Calcium/calmodulin-dependent protein kinase II association-domain domain-containing protein (CHLRE_16g661750v5), Chlamydomonas reinhardtii

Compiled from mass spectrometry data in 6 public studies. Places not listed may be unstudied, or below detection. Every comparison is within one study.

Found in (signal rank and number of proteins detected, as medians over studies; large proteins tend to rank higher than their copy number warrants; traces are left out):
cultured cells  rank 1300 of 2100 (3 studies, 400 to 1900)

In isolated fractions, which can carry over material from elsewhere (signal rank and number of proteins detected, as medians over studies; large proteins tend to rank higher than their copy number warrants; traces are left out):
culture medium  rank 2 of 450 (1 study)
cultured cells, extracellular vesicles  rank 330 of 1400 (1 study)

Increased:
raif1 mutant vs wild type, in Chlamydomonas reinhardtii cells grown in TAP medium in the dark: 6.3-fold (n=2)

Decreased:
phot mutant vs wild type, in Chlamydomonas reinhardtii CC-125 cells grown photoautotrophically in HSM medium under low light: quantified only in wild type (n=3)